# Ahy_A08g039303 Protein disulfide-isomerase in Arachis hypogaea

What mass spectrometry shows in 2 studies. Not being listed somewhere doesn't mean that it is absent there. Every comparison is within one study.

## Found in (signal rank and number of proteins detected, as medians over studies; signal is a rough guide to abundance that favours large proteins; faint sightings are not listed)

- seed  rank 2000 of 3100 (1 study)
- gynophore  rank 2900 of 5700 (1 study)

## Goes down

- underground pegs (5 days in soil) vs aerial pegs, in gynophores (pegs) of field-grown peanut cultivar Huayu 25: 1.6× (n=3)